# Target engagement of 1 µM ibrutinib across the probe-accessible kinome of human MV4-11 cells

Ibrutinib irreversibly inhibits BTK but is known to bind several other kinases at higher concentrations. MV4-11 leukaemia cells were pretreated with 1 µM ibrutinib or vehicle and then labelled with the pan-kinase probe XO44. Probe-bound proteins were enriched on streptavidin and quantified label-free, and reduced capture marks in-cell drug engagement.

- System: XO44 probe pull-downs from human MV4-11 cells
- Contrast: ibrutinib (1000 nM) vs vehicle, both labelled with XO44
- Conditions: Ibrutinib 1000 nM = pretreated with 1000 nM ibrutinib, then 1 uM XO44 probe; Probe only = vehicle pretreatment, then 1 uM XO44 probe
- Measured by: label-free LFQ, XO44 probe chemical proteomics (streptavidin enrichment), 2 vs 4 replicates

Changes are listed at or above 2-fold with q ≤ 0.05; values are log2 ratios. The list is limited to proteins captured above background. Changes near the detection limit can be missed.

Of 190 proteins compared, none was higher and 4 lower in “Ibrutinib 1000 nM” than in “Probe only”.

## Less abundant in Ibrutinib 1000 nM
BTK (Tyrosine-protein kinase BTK): -6.8, 2/2 agree, q=7e-09; FGR (Tyrosine-protein kinase Fgr): -3.0, 2/2 agree, q=1e-06; HCK (Tyrosine-protein kinase HCK): -1.9, 2/2 agree, q=9e-05; LYN (Tyrosine-protein kinase Lyn): -1.2, 2/2 agree, q=3e-05.

Besides BTK, the Src-family kinases FGR, HCK and LYN lose probe labelling. These off-target tyrosine kinases are abundant in myeloid cells, and engagement of them by ibrutinib at micromolar doses has been reported.